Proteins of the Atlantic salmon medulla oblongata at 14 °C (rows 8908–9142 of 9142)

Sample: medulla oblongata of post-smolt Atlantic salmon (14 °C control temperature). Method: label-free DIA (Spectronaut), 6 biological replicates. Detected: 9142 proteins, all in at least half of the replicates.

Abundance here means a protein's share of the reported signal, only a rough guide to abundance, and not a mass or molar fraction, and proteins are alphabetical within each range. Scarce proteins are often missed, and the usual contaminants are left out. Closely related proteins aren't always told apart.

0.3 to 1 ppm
  AAKB1 5-AMP-activated protein kinase subunit beta-1
  adhfe1 Hydroxyacid-oxoacid transhydrogenase, mitochondrial
  alg9 Mannosyltransferase
  atxn10 Ataxin-10
  BAX Apoptosis regulator BAX
  bod1l1 Biorientation of chromosomes in cell division protein 1-like 1
  bop1 Ribosome biogenesis protein BOP1
  cep131 Centrosomal protein of 131 kDa isoform X1
  ci023 Alba-like protein C9orf23 isoform X1
  col14a1 Collagen alpha-1(XIV) chain isoform X1
  COMD6 COMM domain-containing protein 6
  DAL1B Death-associated protein-like 1-B
  DPOD1 DNA polymerase
  erbb2 Receptor protein-tyrosine kinase
  evi5 Ecotropic viral integration site 5 protein homolog isoform X1
  fadsd5 Delta-5 fatty acyl desaturase isoform X1
  gemin8 Gem-associated protein 8
  GNA1 Glucosamine 6-phosphate N-acetyltransferase
  HAX1 HCLS1-associated protein X-1
  HEXA Beta-hexosaminidase
  INT4 Integrator complex subunit 4
  ints10 Integrator complex subunit 10
  ints2 Integrator complex subunit 2
  ints7 Integrator complex subunit 7
  LOC100136446 C type lectin receptor A
  LOC100196527 SH2 domain-containing adapter protein D
  LOC100196839 Eukaryotic translation initiation factor 4E transporter isoform X1
  LOC100380679 Calcineurin subunit B type 1
  LOC100380684 Unconventional myosin-If
  LOC100380781 Zona pellucida sperm-binding protein 3
  LOC106560668 Krueppel-like factor 8
  LOC106560927 Zinc finger protein 319-like isoform X1
  LOC106561255 IQ motif and SEC7 domain-containing protein 3-like isoform X1
  LOC106561971 Anoctamin
  LOC106562092 Nuclear factor of activated T-cells 5-like isoform X1
  LOC106562529 Tumor necrosis factor alpha-induced protein 8-like protein 3
  LOC106562777 Unconventional myosin-IXa-like
  LOC106562850 Lymphocyte-specific protein 1-like
  LOC106563613 U3 small nucleolar RNA-associated protein 14 homolog A-like
  LOC106563847 Sister chromatid cohesion protein PDS5 homolog B-like
  LOC106564511 non-specific serine/threonine protein kinase
  LOC106564669 ADP-ribosylation factor-binding protein GGA3-like isoform X1
  LOC106564685 Myosin-9-like isoform X1
  LOC106564943 YLP motif-containing protein 1-like
  LOC106564993 N-acetylmuramoyl-L-alanine amidase-like
  LOC106565587 protein polybromo-1-like
  LOC106565712 Prothymosin alpha-like isoform X1
  LOC106565858 Calcium/calmodulin-dependent protein kinase type 1-like isoform X1
  LOC106566275 RING-type E3 ubiquitin transferase
  LOC106566335 Uncharacterized protein LOC106566335
  LOC106566780 Cadherin EGF LAG seven-pass G-type receptor 3-like
  LOC106567114 Nuclear factor of activated T-cells, cytoplasmic 2-like isoform X1
  LOC106567492 Glucocorticoid receptor
  LOC106568294 Translation initiation factor eIF-2B subunit alpha
  LOC106568700 Chromosomal protein D1-like
  LOC106568712 ADP-dependent glucokinase-like
  LOC106568743 receptor protein-tyrosine kinase
  LOC106569186 Laminin subunit alpha-3-like isoform X1
  LOC106569886 Chromatin target of PRMT1 protein-like
  LOC106570026 Elongin-A
  LOC106570066 dimethylargininase
  LOC106570124 Basic salivary proline-rich protein 4-like
  LOC106570128 Apolipoprotein Eb-like
  LOC106570147 Protein PRRC2A-like
  LOC106570400 CUB and sushi domain-containing protein 3-like isoform X1
  LOC106570585 Rap guanine nucleotide exchange factor 5-like
  LOC106571326 NADH dehydrogenase [ubiquinone] 1 alpha subcomplex assembly factor 4
  LOC106571569 Transcriptional repressor protein YY1-like isoform X1
  LOC106572434 IQ motif and SEC7 domain-containing protein 2-like
  LOC106572895 Carbonic anhydrase 6-like
  LOC106572951 ATP-binding cassette sub-family D member 1-like
  LOC106573054 Collagen alpha-1(XIV) chain-like
  LOC106573295 Transmembrane protein 263
  LOC106574128 Acyl-CoA dehydrogenase family member 10-like
  LOC106576316 PRKC apoptosis WT1 regulator protein-like isoform X1
  LOC106576430 Cytoskeleton-associated protein 4-like
  LOC106576445 Apoptotic protease-activating factor 1-like isoform X1
  LOC106576623 5'-(N(7)-methylguanosine 5'-triphospho)-[mRNA] hydrolase
  LOC106576842 receptor protein-tyrosine kinase
  LOC106577046 vitamin-K-epoxide reductase (warfarin-sensitive)
  LOC106577597 tRNA methyltransferase 10 homolog A
  LOC106578026 AIG1-type G domain-containing protein
  LOC106578272 SH3 and multiple ankyrin repeat domains protein 1-like
  LOC106578421 Death-associated protein 1-like
  LOC106579003 Rho GTPase-activating protein 22-like isoform X1
  LOC106579090 Tumor necrosis factor receptor superfamily member 16-like
  LOC106579183 Ubiquitin carboxyl-terminal hydrolase 31-like isoform X1
  LOC106579471 Ribosomal protein S6 kinase
  LOC106580078 Kinesin-like protein KIF24
  LOC106580444 Calsenilin-like isoform X1
  LOC106581110 Vasodilator-stimulated phosphoprotein-like
  LOC106581150 Rho GTPase-activating protein 32-like isoform X1
  LOC106581656 Uncharacterized protein isoform X1
  LOC106581900 Phosphodiesterase
  LOC106581913 RING-type E3 ubiquitin transferase
  LOC106581933 Diacylglycerol kinase
  LOC106582144 Amyloid-beta A4 protein
  LOC106582635 DNA repair protein XRCC1-like
  LOC106583492 Transmembrane protein 263-like isoform X1
  LOC106583496 Prosaposin receptor GPR37L1-like
  LOC106583528 protein-tyrosine-phosphatase
  LOC106584524 Non-muscle caldesmon-like isoform X1
  LOC106584527 Ferritin
  LOC106584731 Amyloid beta A4 precursor protein-binding family A member 1-like
  LOC106584753 Anoctamin
  LOC106585063 REST corepressor 3-like isoform X1
  LOC106585442 Adhesion G-protein coupled receptor D2-like isoform X1
  LOC106585500 Glutathione hydrolase
  LOC106585543 GTPase-activating protein and VPS9 domain-containing protein 1-like isoform X1
  LOC106585600 glutamine--fructose-6-phosphate transaminase (isomerizing)
  LOC106586130 Sterol 26-hydroxylase, mitochondrial-like
  LOC106587418 Protein FAM65A-like isoform X1
  LOC106587904 Uncharacterized protein DR_0269
  LOC106588123 60S ribosome subunit biogenesis protein NIP7 homolog
  LOC106589157 CUB and sushi domain-containing protein 2-like
  LOC106591049 Phosphatidylinositol 3,4,5-trisphosphate 5-phosphatase 2A-like
  LOC106594836 Uncharacterized protein LOC106594836
  LOC106594938 NUAK family SNF1-like kinase 1
  LOC106595774 Protein kinase C-like 2
  LOC106596011 Epidermal growth factor receptor kinase substrate 8-like
  LOC106596777 Glutamate receptor ionotropic, NMDA 2A-like
  LOC106598981 Huntingtin-like
  LOC106600554 Glycine-rich RNA-binding protein-like isoform X1
  LOC106600579 von Willebrand factor A domain-containing protein 5B1-like
  LOC106601156 Glutamate receptor
  LOC106601810 Transducin beta-like protein 3
  LOC106601932 E3 ubiquitin-protein ligase RNF213-like
  LOC106602365 Lipopolysaccharide-responsive and beige-like anchor protein
  LOC106602978 RNA-binding protein 14-like isoform X1
  LOC106603272 Deoxyribonuclease TATDN3 isoform X1
  LOC106603407 Pancreatic secretory granule membrane major glycoprotein GP2-like isoform X1
  LOC106603637 otoferlin-like
  LOC106604114 Netrin receptor UNC5A-like isoform X1
  LOC106604146 Transforming growth factor-beta-induced protein ig-h3-like
  LOC106604302 Cohesin subunit SA
  LOC106604828 Protocadherin alpha-4-like
  LOC106604839 guanylate cyclase
  LOC106605346 Probable C-mannosyltransferase DPY19L1
  LOC106605802 Regulation of nuclear pre-mRNA domain-containing protein 2-like
  LOC106605949 Tyrosine-protein phosphatase non-receptor type 3-like
  LOC106606471 Ras-related protein Rab-26-like
  LOC106606690 Rho GTPase-activating protein 17-like
  LOC106607118 RNA helicase
  LOC106607220 Phosphodiesterase
  LOC106607247 Rho GTPase-activating protein 23-like isoform X1
  LOC106608080 Neurexin-3b-beta-like
  LOC106608773 Segment polarity protein dishevelled homolog DVL-2-like
  LOC106608992 Purine nucleoside phosphorylase
  LOC106609204 Zinc finger protein 800-like
  LOC106609540 Ankyrin repeat and sterile alpha motif domain-containing protein 1B-like
  LOC106609911 Pleiotropic regulator 1-like
  LOC106609939 Protocadherin Fat 1-like isoform X1
  LOC106610178 Lipopolysaccharide-responsive and beige-like anchor protein
  LOC106610939 Leucine-rich repeat and immunoglobulin-like domain-containing nogo receptor-interacting protein 2
  LOC106611765 Forkhead box protein O4-like
  LOC106612297 Glutathione peroxidase
  LOC106612582 Vitamin K-dependent protein S-like isoform X1
  LOC106612892 DNA-directed RNA polymerase II subunit RPB4
  LOC106613038 Pre-rRNA-processing protein TSR1 homolog
  LOC106613093 Zinc finger protein 883-like
  LOC106613115 Eukaryotic translation initiation factor 4 gamma 1-like isoform X1
  LOC106613959 Glycosaminoglycan xylosylkinase isoform X1
  mark3 non-specific serine/threonine protein kinase
  med1 Mediator of RNA polymerase II transcription subunit 1
  mfap2 Microfibrillar-associated protein 2 isoform X1
  ncdn Neurochondrin
  neil1 Endonuclease 8-like 1 isoform X1
  nol9 Polynucleotide 5'-hydroxyl-kinase NOL9 isoform X1
  panx1 Pannexin
  papolg polynucleotide adenylyltransferase
  plekha1 Pleckstrin homology domain-containing family A member 1 isoform X1
  pnisr Arginine/serine-rich protein PNISR isoform X1
  polr3a DNA-directed RNA polymerase subunit
  ppig Peptidyl-prolyl cis-trans isomerase G
  ralyl RNA-binding Raly-like protein isoform X1
  RM15 39S ribosomal protein L15, mitochondrial
  RT14 28S ribosomal protein S14, mitochondrial
  sil1 Nucleotide exchange factor SIL1
  slc4a1ap Kanadaptin
  spg20 Spartin isoform X1
  TCOF Treacle protein
  THOC7 THO complex subunit 7 homolog
  tlr3 Toll-like receptor 3
  tsen2 tRNA-splicing endonuclease subunit Sen2
  usp36 Ubiquitin carboxyl-terminal hydrolase 36 isoform X1
  wdr74 WD repeat-containing protein 74
  zcchc17 Nucleolar protein of 40 kDa

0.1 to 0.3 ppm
  acbd5 Acyl-CoA-binding domain-containing protein 5
  DAL1A Death-associated protein-like 1
  LEG3 Galectin
  LOC106560297 Regulator of G-protein signaling 8-like
  LOC106563065 cGMP-dependent protein kinase
  LOC106563676 NHS-like protein 2 isoform X1
  LOC106566616 non-specific serine/threonine protein kinase
  LOC106568460 Zinc finger protein 462-like isoform X1
  LOC106574627 Rho guanine nucleotide exchange factor 7-like isoform X3
  LOC106574807 MOB-like protein phocein
  LOC106577616 Kv channel-interacting protein 4-like isoform X1
  LOC106579186 Myosin phosphatase Rho-interacting protein-like
  LOC106579661 Gamma-crystallin N-B-like
  LOC106582065 Zinc finger MYM-type protein 2-like isoform X1
  LOC106582688 SRSF protein kinase 1-like isoform X1
  LOC106582846 Contactin-4-like
  LOC106584382 alpha-1,2-Mannosidase
  LOC106585233 F-box only protein 21-like isoform X1
  LOC106585418 Prostaglandin G/H synthase 1-like
  LOC106586920 Translation initiation factor IF-2-like
  LOC106595727 Serine/threonine-protein kinase WNK1-like
  LOC106599575 5'-3' exoribonuclease 1
  LOC106603631 Myb-binding protein 1A-like protein
  LOC106608280 Signal-induced proliferation-associated 1-like protein 1
  LOC106612083 Integrator complex subunit 5-like
  PLBL1 Phospholipase B-like
  prdm10 PR domain zinc finger protein 10
  S27A2 Very long-chain acyl-CoA synthetase
  SAKS1 SAPK substrate protein 1
  ssfa2 Sperm-specific antigen 2 isoform X1
  vill Villin-like protein

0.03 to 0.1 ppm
  FBLI1 Filamin-binding LIM protein 1
  LOC106566817 receptor protein-tyrosine kinase
  LOC106568168 Rapamycin-insensitive companion of mTOR-like isoform X1
  LOC106579475 Thyroid hormone receptor-associated protein 3
  LOC106582900 Rho GTPase-activating protein 39-like isoform X1
  LOC106582906 Protein kinase C-binding protein 1-like isoform X1
  LOC106587086 Tetraspanin
  LOC106589518 ER lumen protein-retaining receptor
  LOC106592812 Protein GPR108-like isoform X1
  MPH6 M-phase phosphoprotein 6

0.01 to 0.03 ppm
  LOC106571417 Transcription factor HIVEP2-like
  LOC106592823 Ryanodine receptor 2-like
  zc3h11a Zinc finger CCCH domain-containing protein 11A

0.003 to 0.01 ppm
  LOC106573918 Interferon-induced protein 44-like isoform X1

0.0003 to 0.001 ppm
  LOC106611235 Complement component C1q receptor-like
  RPP40 Ribonuclease P protein subunit p40
  utp3 Something about silencing protein 10 isoform X1